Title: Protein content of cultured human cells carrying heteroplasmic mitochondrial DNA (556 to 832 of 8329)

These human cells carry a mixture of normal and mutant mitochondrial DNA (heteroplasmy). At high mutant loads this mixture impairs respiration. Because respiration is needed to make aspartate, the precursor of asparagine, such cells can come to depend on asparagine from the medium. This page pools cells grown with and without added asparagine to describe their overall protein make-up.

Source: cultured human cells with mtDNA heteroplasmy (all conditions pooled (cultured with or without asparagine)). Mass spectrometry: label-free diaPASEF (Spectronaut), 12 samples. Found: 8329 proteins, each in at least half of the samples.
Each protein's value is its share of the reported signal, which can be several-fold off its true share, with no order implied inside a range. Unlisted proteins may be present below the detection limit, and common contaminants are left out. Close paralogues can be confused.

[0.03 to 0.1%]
A0A384N6C7 Epididymis secretory sperm binding protein
ACAA1
ACAA2
ACIN1
ACTR1A
ACTR2
ACTR3
AGPS
ALDH3A2
ALDH9A1
ANP32E
ANXA5
AP2B1
APMAP
ARL1
ATIC
ATP5PB
ATP6V1B2
B4DVA7 Beta-hexosaminidase
BCLAF1
CAD
CAVIN1
CFL2
CHCHD2
CIRBP
CKAP5
CLIC4
CNPY2
COPB1
CSDE1
CSNK2A1
CTNND1
CTSZ
CYC1
CYRIB
DDB1
DLAT
DLST
DNTTIP1
DSTN
E5RI56 S-phase kinase-associated protein 1
ECI1
EIF2S1
EIF4B
EIF6
ELOB
EMC1
EPB41L3
ERLIN2
FARSA
FIS1
FKBP2
FLII
FMC1
G3BP1
GLB1
GNAQ
GNB1
GPI
GSN
H2AX
H2AZ1/H2AZ2
HACD3
HDGF
HEATR1
HMGB2
HMGN1
HPCAL1
IARS1
IGFBP7
KHDRBS1
LAMP2
LAMTOR3
LARS1
LETM1
LRP1
LSS
LUC7L3
MAGOHB
MANF
MATR3
MCM5
MCM7
MDH1
MGST1
MPDU1
MRPS27
NME2
NMT1
NOMO3
NQO1
NUDT21
NUMA1
NUP62
PA2G4
PARVA
PLCB4
PLOD3
PPM1G
PRPF8
PRXL2A
PSMA5
PSMC3
PSMC4
PSMD1
PSMD12
PSMD2
PSMD3
PSMD6
PSME3
QARS1
RAB14
RAD23B
RHOG
RPL10
RPL17
RPS17
RPS21
RRAS
RRAS2
RRS1
RSU1
RUVBL2
S100A11
SEC61G
SEMA7A
SF1
SF3B6
SLC25A1
SNRPB
SOD1
SPCS1
SPECC1
SRP68
SRP9
SRRM1
SRSF11
SRSF9
STMN1
SUCLG2
SUMF2
TGFB1I1
TJP1
TM9SF2
TOR1AIP1
TXNRD1
USP5
WDR1
XRN2
YWHAB
ZBED1

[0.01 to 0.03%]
ABCF1
ACLY
ACSL3
AK2
AK3
AK4
AKAP12
ANXA11
AP1B1
ARF6
ARHGAP17
ARHGDIA
ARTS-1
ATP1B1
B2R6J3 cDNA, FLJ92974, highly similar to Homo sapiens methylmalonic aciduria (cobalamin deficiency) type B(MMAB), mRNA
B2RDK6 Erlin
CAST
CBX5
CCAR2
CD59
COL18A1
COPZ1
CSTF2
CTGF
CTNNA2
CTSA
DARS1
DCTN2
DDRGK1
DDX18
DDX39A
DDX6
DHCR7
DPM1
DRG1
DUT
EHD4
EIF1
EIF2A
EIF2S2
EPRS1
FAU
FBN1
FERMT2
FKBP8
FKBP9
FLOT1
FTSJ3
FUS
GALNT2
GBA1
GGH
GORASP2
GOT2
GPX8
GTF3C4
HDAC2
HK2
HSP90AA4P
IARS2
IDH3A
IGF2BP2
IKBIP
ILK
IQGAP3
ITGA6
JAGN1
LAMTOR1
LEMD2
LMCD1
LRRC47
MACF1
MACROH2A2
MESD
MFSD10
MRPL37
MTCH2
MTREX
MYL9
NDUFA9
NDUFAB1
NDUFB11
PAICS
PDLIM5
PPP1R12A
PPP1R18
PSMB3
PYGB
Q53HJ4 DNA replication licensing factor MCM3
RAB29
RAB32
RARS1
RBM14
RCC1
RPL19
RPL21
RPL37A
RPS27L
RTCB
RUVBL1
SEC23A
SIRPA
SNRPA1
SPCS2
SPTBN2
SQOR
SQSTM1
SRRT
SRSF4
SSR3
STT3B
STX7
SUN2
TMED10
TMED9
TMTC3
TOMM6
TUBA1C
TUBB6
TWF1
UBXN4
UCHL1
USP14
VDAC3
VPS26A
YBX3